**Macaca fascicularis Mannose-P-dolichol utilization defect 1 (MPDU1)**

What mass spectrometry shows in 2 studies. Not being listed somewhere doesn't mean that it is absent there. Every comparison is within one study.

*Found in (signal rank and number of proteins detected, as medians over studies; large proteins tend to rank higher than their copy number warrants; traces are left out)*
- spinal cord — rank 2600 of 5200 (1 study)
- cerebral cortex — rank 3600 of 5300 (1 study)

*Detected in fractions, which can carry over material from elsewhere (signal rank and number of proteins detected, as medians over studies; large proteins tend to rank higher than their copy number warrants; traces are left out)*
- cerebral cortex, synaptosomes — rank 2100 of 7900 (1 study)